Title: Homo sapiens GSTO1 Glutathione S-transferase omega-1 (entries 1 to 263 of 1317)

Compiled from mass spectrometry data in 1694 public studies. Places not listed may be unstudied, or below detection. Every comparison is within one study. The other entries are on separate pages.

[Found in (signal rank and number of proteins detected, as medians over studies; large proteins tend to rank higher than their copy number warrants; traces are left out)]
* SK-MEL-2 cells | no. 29 of 6600 (1 study)
* aortic smooth muscle cells | no. 30 of 5300 (1 study)
* microglia | no. 43 of 7200 (1 study)
* K029A cells | no. 43 of 6600 (1 study)
* BT40 cells | no. 37 of 4600 (1 study)
* liver metastasis | no. 46 of 7000 (1 study)
* choroid plexus organoids | no. 56 of 6300 (1 study)
* endothelial colony forming cells | no. 65 of 8300 (1 study)
* kidney endothelial cells | no. 72 of 8500 (1 study)
* HEK293A cells | no. 52 of 4400 (1 study)
* lung endothelial cells | no. 73 of 8500 (1 study)
* cardiac endothelial cells | no. 75 of 8400 (1 study)
* cultured adipocytes | no. 64 of 6000 (1 study)
* primary hepatocytes | no. 59 of 4900 (3 studies, 51 to 130)
* liver endothelial cells | no. 78 of 8400 (1 study)
* EGI-1 cells | no. 66 of 5800 (1 study)
* brain endothelial cells | no. 87 of 8500 (1 study)
* EA.hy926 cells | no. 84 of 7900 (2 studies, 37 to 130)
* blood outgrowth endothelial cells | no. 93 of 8300 (1 study)
* ES-2 cells | no. 72 of 4800 (1 study)
* intestinal organoid monolayers (Homo sapiens with microbial community) | no. 92 of 6300 (1 study)
* OVSAHO cells | no. 83 of 5000 (1 study)
* HMy2.C1R cells | no. 100 of 7700 (1 study)
* lung microvascular endothelial cells | no. 81 of 4600 (1 study)
* HFF-1 cells | no. 84 of 4700 (4 studies, 58 to 370)
* placenta barrier model | no. 100 of 7000 (1 study)
* DKFZ-BT40 cells | no. 95 of 5600 (1 study)
* olfactory neuroepithelial cells | no. 69 of 2900 (1 study)
* platelets | no. 76 of 3100 (7 studies, 23 to 170)
* blood platelets | no. 60 of 1900 (3 studies, 57 to 120)
* bile | no. 62 of 2000 (2 studies, 60 to 65)
* iPSC-derived macrophages | no. 96 of 4500 (4 studies, 42 to 700)
* HFF-1 cells (Homo sapiens with Monkeypox virus) | no. 81 of 3000 (1 study)
* cholangiocytes | no. 130 of 7500 (1 study)
* iPSC-derived microglia | no. 110 of 4800 (4 studies, 67 to 600)
* SK-MEL-239 cells | no. 110 of 4700 (1 study)
* hESC-derived organoids | no. 140 of 7200 (1 study)
* CaOV3 cells | no. 120 of 5000 (1 study)
* MFM223 and MDA-MB-231 cells | no. 140 of 6900 (1 study)
* SW1463 cells | no. 160 of 8600 (1 study)
* SK-MEL-28 cells | no. 150 of 7000 (2 studies, 83 to 210)
* JHOC-5 cells | no. 150 of 6900 (2 studies, 130 to 160)
* mature monocyte-derived dendritic cells | no. 110 of 3800 (1 study)
* brainstem | no. 110 of 4000 (1 study)
* red blood cells | no. 40 of 490 (9 studies, middle half 39 to 66)
* DU145 cells | no. 150 of 6200 (2 studies, 140 to 160)
* prostate cancer organoids | no. 160 of 7100 (1 study)
* HUVEC | no. 150 of 6000 (7 studies, 98 to 380)
* interventricular septum | no. 140 of 5400 (1 study)
* MNT-1 cells | no. 150 of 5800 (2 studies, 65 to 230)
* mature monocyte-derived dendritic cells (Homo sapiens with human herpesvirus 1) | no. 120 of 3800 (1 study)
* liver | no. 140 of 4700 (21 studies, middle half 94 to 200)
* U-87 MG cells | no. 140 of 5200 (4 studies, 80 to 160)
* monocyte-derived mature dendritic cells | no. 120 of 3900 (1 study)
* aortic endothelial cells | no. 160 of 6100 (2 studies, 130 to 190)
* cancer-associated fibroblasts | no. 170 of 6700 (2 studies, 96 to 240)
* mobilized peripheral blood CD34+ cells | no. 190 of 8300 (1 study)
* monocyte-derived mature dendritic cells (Homo sapiens with Human alphaherpesvirus 2) | no. 130 of 3900 (1 study)
* endometrial stromal cells | no. 74 of 1300 (1 study)
* mature monocyte-derived dendritic cells (Homo sapiens with human herpesvirus 2) | no. 130 of 3800 (1 study)
* monocyte-derived mature dendritic cells (Homo sapiens with Human alphaherpesvirus 1) | no. 130 of 3900 (1 study)
* LPS141 cells | no. 170 of 6600 (1 study)
* PSN1 cells | no. 200 of 8900 (1 study)
* OV81.2 cells | no. 180 of 7200 (1 study)
* MDA-MB-415 cells | no. 140 of 4000 (1 study)
* CD8+ CAR-T cells | no. 170 of 6400 (1 study)
* iPSC-derived endothelial cells | no. 180 of 6700 (1 study)
* H441 cells | no. 190 of 7700 (2 studies, 180 to 210)
* DKFZ-BT66 cells | no. 170 of 5700 (1 study)
* leukemic stem/progenitor cells | no. 200 of 7800 (1 study)
* tumor-associated macrophages | no. 150 of 4700 (2 studies, 120 to 180)
* mammary xenograft tumor (Homo sapiens with Mus musculus) | no. 200 of 8100 (1 study)
* OKF6/TERT1 cells | no. 150 of 4100 (1 study)
* monocyte-derived macrophages | no. 130 of 3400 (11 studies, middle half 100 to 180)
* QBI-293 cells | no. 190 of 7000 (1 study)
* reticulocytes | no. 79 of 1200 (1 study)
* HEK293 Flp-In cells | no. 210 of 8400 (1 study)
* colon cancer cells | no. 180 of 6100 (1 study)
* HEL cells | no. 180 of 5500 (1 study)
* Hs68 cells | no. 82 of 1200 (1 study)
* patient-derived tumoroids | no. 200 of 6600 (1 study)
* hepatocyte spheroids | no. 140 of 3200 (3 studies, 92 to 310)
* macrophages | no. 150 of 3600 (2 studies, 62 to 230)
* lymphoma cell lines | no. 230 of 9100 (1 study)
* 451Lu cells | no. 150 of 4000 (1 study)
* hepatocytes | no. 140 of 3500 (7 studies, 48 to 320)
* brain | no. 170 of 4700 (5 studies, 79 to 590)
* jejunal enterocytes | no. 190 of 6200 (1 study)
* brain microvascular endothelial cells | no. 170 of 4900 (5 studies, 94 to 200)
* lung adenocarcinoma | no. 170 of 4800 (2 studies, 80 to 270)
* peripheral blood mononuclear cells | no. 190 of 5900 (5 studies, 110 to 370)
* jejunal mucosa | no. 200 of 6400 (1 study)
* hematopoietic stem cells | no. 150 of 3500 (1 study)
* umbilical vein endothelial cells | no. 160 of 4100 (6 studies, 120 to 530)
* osteoblasts | no. 220 of 7100 (1 study)
* Kasumi-1 cells | no. 180 of 5000 (2 studies, 130 to 240)
* pancreatic duct-like organoids | no. 190 of 5200 (2 studies, 170 to 200)
* EBC-1 cells | no. 180 of 5000 (2 studies, 75 to 300)
* tumor pericytes | no. 200 of 5600 (1 study)
* foreskin fibroblasts | no. 150 of 3000 (3 studies, 130 to 290)
* HepG2 cells | no. 210 of 6000 (20 studies, middle half 160 to 300)
* left ventricle | no. 200 of 5000 (5 studies, 110 to 350)
* adrenal gland | no. 220 of 6300 (3 studies, 79 to 480)
* HFFF-TERT fibroblasts (Homo sapiens with human cytomegalovirus) | no. 210 of 5800 (1 study)
* exocrine pancreas | no. 210 of 5800 (2 studies, 170 to 250)
* HepaRG cells | no. 130 of 2200 (3 studies, 130 to 150)
* dermal fibroblasts | no. 210 of 5300 (10 studies, middle half 87 to 340)
* dermal microvascular endothelial cells | no. 230 of 6700 (2 studies, 220 to 240)
* RKO cells | no. 210 of 5200 (9 studies, middle half 160 to 260)
* limbal epithelial stem cells | no. 180 of 4100 (1 study)
* dermal lymphatic endothelial cells | no. 200 of 4600 (1 study)
* chronic lymphocytic leukemia cells | no. 180 of 3800 (3 studies, 79 to 360)
* low-density neutrophils | no. 170 of 3200 (1 study)
* pelvis | no. 220 of 5400 (1 study)
* OMM2.5 cells | no. 170 of 3400 (1 study)
* colorectal adenoma | no. 210 of 5200 (2 studies, 190 to 240)
* MEG-01 cells | no. 250 of 7300 (2 studies, 63 to 440)
* K562 cells | no. 230 of 5800 (23 studies, middle half 150 to 400)
* H1299 cells | no. 250 of 7300 (3 studies, 83 to 310)
* skull bone marrow | no. 200 of 4300 (1 study)
* NCI-H292 cells | no. 140 of 2000 (1 study)
* WM239A cells | no. 260 of 7200 (1 study)
* lentoid bodies | no. 280 of 8700 (1 study)
* hCMEC/D3 cells | no. 230 of 5500 (2 studies, 110 to 340)
* MRC-5 cells (Homo sapiens with Simian adenovirus Y25 with Severe acute respiratory syndrome coronavirus 2) | no. 240 of 5900 (1 study)
* blood neutrophils | no. 180 of 3500 (10 studies, middle half 120 to 420)
* gingival crevicular fluid (Homo sapiens with microbial community) | no. 150 of 2500 (1 study)
* AGS cells | no. 220 of 5300 (3 studies, 100 to 280)
* Panc 10.05 cells | no. 230 of 5500 (1 study)
* hepatic progenitor cells | no. 180 of 3400 (1 study)
* monocytes | no. 170 of 2900 (4 studies, 75 to 830)
* Flp-In 293 cells | no. 280 of 7700 (1 study)
* left atrium | no. 230 of 5300 (1 study)
* neutrophils | no. 180 of 3100 (4 studies, 130 to 290)
* 1321N1 cells | no. 330 of 11000 (1 study)
* cartilage chondrocytes | no. 180 of 3100 (1 study)
* left ventricle myocardium | no. 170 of 2700 (3 studies, 130 to 310)
* hTERT RPE-1 cells | no. 280 of 7100 (3 studies, 140 to 710)
* SNU-423 cells | no. 270 of 6600 (1 study)
* AsPC-1 cells | no. 210 of 4000 (3 studies, 200 to 850)
* low-grade serous ovarian carcinoma cell lines | no. 250 of 5500 (1 study)
* kidney tubular epithelial cells | no. 320 of 9200 (1 study)
* Jurkat cells | no. 250 of 5600 (19 studies, middle half 160 to 390)
* BJ-5ta cells | no. 270 of 6400 (1 study)
* cardiac fibroblasts | no. 190 of 3200 (2 studies, 120 to 270)
* aortic valve | no. 210 of 3800 (1 study)
* head and neck squamous cell carcinoma tumor | no. 330 of 9200 (1 study)
* monocytes (Homo sapiens with Zika virus) | no. 180 of 2800 (1 study)
* CD34+ hematopoietic stem/progenitor cells | no. 290 of 7000 (1 study)
* white blood cells | no. 160 of 2100 (2 studies, 100 to 210)
* SKM-1 cells | no. 270 of 6000 (1 study)
* A431/CCKBR cells | no. 210 of 3500 (1 study)
* BxPC-3 cells | no. 200 of 3300 (3 studies, 200 to 250)
* KM12SM cells | no. 290 of 6700 (1 study)
* anterior lens capsule | no. 260 of 5500 (1 study)
* synovial fibroblasts | no. 220 of 4100 (2 studies, 170 to 280)
* NCI-H2030 cells | no. 260 of 5600 (2 studies, 120 to 410)
* pericytes (Homo sapiens with Human immunodeficiency virus 1 with Severe acute respiratory syndrome coronavirus 2) | no. 280 of 6500 (1 study)
* BEAS-2B cells | no. 180 of 2500 (3 studies, 160 to 580)
* A2780 cells | no. 280 of 6100 (4 studies, 230 to 1000)
* liver sinusoidal endothelial cells | no. 300 of 6800 (1 study)
* articular chondrocytes | no. 230 of 4000 (2 studies, 180 to 270)
* thrombus | no. 150 of 1800 (2 studies, 130 to 180)
* pelvis bone marrow | no. 270 of 5500 (1 study)
* IGROV1 cells | no. 260 of 5200 (1 study)
* HT-29 cells | no. 320 of 7500 (5 studies, 80 to 1800)
* pancreatic ductal adenocarcinoma xenograft (Homo sapiens with Mus musculus) | no. 200 of 2800 (1 study)
* bone marrow mesenchymal stem cells | no. 230 of 4000 (3 studies, 140 to 330)
* liver spheroids | no. 220 of 3700 (2 studies, 140 to 300)
* CD4+ CAR-T cells | no. 260 of 5100 (1 study)
* C3A cells | no. 220 of 3400 (1 study)
* SET-2 cells | no. 290 of 5900 (1 study)
* vertebra | no. 280 of 5700 (1 study)
* MM6 cells | no. 290 of 5900 (1 study)
* THP-1 cells (Homo sapiens with Mycobacterium marinum) | no. 210 of 3100 (1 study)
* LS180 cells | no. 390 of 11000 (1 study)
* pericytes (Homo sapiens with Severe acute respiratory syndrome coronavirus 2) | no. 300 of 6500 (1 study)
* U1 cells (Homo sapiens with Human immunodeficiency virus 1) | no. 300 of 6400 (1 study)
* pancreatic tumor | no. 270 of 5100 (4 studies, 200 to 350)
* colorectal tumor | no. 240 of 4000 (5 studies, 100 to 430)
* astrocytes | no. 240 of 4000 (3 studies, 160 to 810)
* WI-38 cells | no. 190 of 2500 (1 study)
* IMR-90 cells | no. 340 of 7500 (1 study)
* iPSC-derived myoblasts | no. 300 of 5700 (1 study)
* Tig120 fibroblasts | no. 230 of 3500 (1 study)
* blood | no. 120 of 950 (3 studies, 36 to 180)
* imBMEP-A cells | no. 230 of 3500 (1 study)
* soleus muscle | no. 270 of 4700 (2 studies, 180 to 360)
* meibomian gland carcinoma cells | no. 240 of 3800 (1 study)
* surgical drain fluid | no. 160 of 1700 (1 study)
* mural thrombus | no. 170 of 1700 (1 study)
* heart | no. 210 of 2800 (5 studies, 200 to 550)
* trophectoderm-like cells | no. 370 of 8600 (1 study)
* Caco-2 cells | no. 280 of 4900 (6 studies, 97 to 880)
* A549 cells (Homo sapiens with Influenza A virus) | no. 340 of 7100 (4 studies, 220 to 1000)
* HFF-1 cells (Homo sapiens with Human betaherpesvirus 5) | no. 290 of 5100 (1 study)
* stem cell-derived islets | no. 280 of 4700 (1 study)
* skin-derived mast cells | no. 260 of 4100 (1 study)
* HFFF2 cells (Homo sapiens with Human betaherpesvirus 5) | no. 330 of 6800 (1 study)
* NIH:OVCAR-3 cells | no. 280 of 4900 (1 study)
* RPE1 cells | no. 220 of 3000 (6 studies, 140 to 310)
* SQ20B cells | no. 230 of 3200 (1 study)
* bronchial epithelial cells (Homo sapiens with Severe acute respiratory syndrome coronavirus 2) | no. 300 of 5400 (1 study)
* NB4 cells | no. 290 of 4900 (2 studies, 110 to 460)
* T24 cells | no. 220 of 3000 (3 studies, 130 to 360)
* RCC4 cells | no. 330 of 6300 (1 study)
* Panc-1 cells | no. 310 of 5600 (8 studies, middle half 250 to 360)
* CD4+CCR6+ T cells | no. 290 of 5000 (1 study)
* melanoma | no. 350 of 7300 (3 studies, 140 to 580)
* infected red blood cells (Plasmodium falciparum with Homo sapiens) | no. 180 of 1900 (1 study)
* tumor interstitial fluid | no. 150 of 1400 (2 studies, 140 to 170)
* GAMG cells | no. 350 of 7000 (2 studies, 330 to 370)
* fibroblasts (Homo sapiens with human cytomegalovirus) | no. 340 of 6600 (1 study)
* NCI-H1568 cells | no. 350 of 7200 (1 study)
* AC16 cells | no. 340 of 6500 (2 studies, 270 to 400)
* bronchial epithelial cells (Homo sapiens with Severe acute respiratory syndrome-related coronavirus) | no. 310 of 5400 (1 study)
* PNT1A cells | no. 300 of 5300 (1 study)
* uterine fluid | no. 210 of 2400 (1 study)
* colorectal cancer organoids | no. 290 of 4600 (4 studies, 180 to 1000)
* T-REx-293 cells | no. 360 of 7100 (2 studies, 310 to 410)
* bone marrow | no. 260 of 3800 (2 studies, 130 to 390)
* circulating osteoprogenitor cells | no. 230 of 2900 (1 study)
* nasal secretions | no. 160 of 1400 (1 study)
* induced regulatory T cells | no. 250 of 3500 (1 study)
* gingival crevicular fluid | no. 130 of 880 (1 study)
* KM12C cells | no. 350 of 6800 (1 study)
* SaOS-2 cells | no. 310 of 5400 (2 studies, 140 to 490)
* RMG-1 cells | no. 220 of 2500 (1 study)
* HT-1080 cells | no. 300 of 5000 (5 studies, 140 to 340)
* AML blasts | no. 330 of 5800 (2 studies, 140 to 520)
* T cells | no. 270 of 3700 (7 studies, 85 to 820)
* SKOV3-IP1 cells | no. 350 of 6300 (1 study)
* jejunal enteroids | no. 360 of 6700 (1 study)
* iPSC-derived midbrain dopaminergic neurons | no. 360 of 6800 (2 studies, 270 to 450)
* stem cell-derived cardiomyocyte aggregates | no. 280 of 4000 (1 study)
* sonicate fluid | no. 190 of 1900 (2 studies, 140 to 240)
* bronchoalveolar lavage fluid | no. 190 of 1800 (5 studies, 120 to 390)
* bone marrow stromal cells | no. 240 of 2800 (2 studies, 160 to 300)
* bone marrow reticulocytes | no. 180 of 1700 (1 study)
* epithelial cells | no. 240 of 2900 (1 study)
* right atrium | no. 320 of 5200 (2 studies, 240 to 410)
* Flp-In T-REx 293 cells | no. 410 of 8300 (1 study)
* LN-18 cells | no. 210 of 2300 (1 study)
* 143B cells | no. 300 of 4500 (1 study)
* coronary artery endothelial cells | no. 280 of 3900 (4 studies, 91 to 440)
* Huh7 cells (Homo sapiens with SARS coronavirus) | no. 360 of 6500 (1 study)
* A549 cells (Homo sapiens with Influenza B virus) | no. 330 of 5300 (1 study)
* frontal cortex | no. 270 of 3500 (6 studies, 160 to 600)
* Mono-Mac-6 cells | no. 350 of 6000 (1 study)
* ileum | no. 270 of 3500 (1 study)
* BT-474 cells | no. 350 of 5800 (4 studies, 220 to 1500)
* MOLM-13 cells | no. 350 of 5800 (3 studies, 330 to 460)
* dental pulp stem cells | no. 300 of 4400 (1 study)
* olfactory bulb | no. 250 of 3000 (2 studies, 160 to 340)
* THP-1 macrophages | no. 260 of 3200 (11 studies, middle half 110 to 390)
* kidney tubulointerstitium | no. 380 of 6800 (1 study)
* MV4-11 cells | no. 370 of 6300 (6 studies, 210 to 1600)
* U-937 cells | no. 340 of 5400 (6 studies, 260 to 720)
* myocardium | no. 250 of 2800 (1 study)
* testicular peritubular cells | no. 240 of 2600 (2 studies, 140 to 340)
* skin tumor | no. 280 of 3500 (2 studies, 170 to 380)
* OCI cells | no. 250 of 2900 (1 study)
* BT-549 cells | no. 360 of 5900 (4 studies, 100 to 480)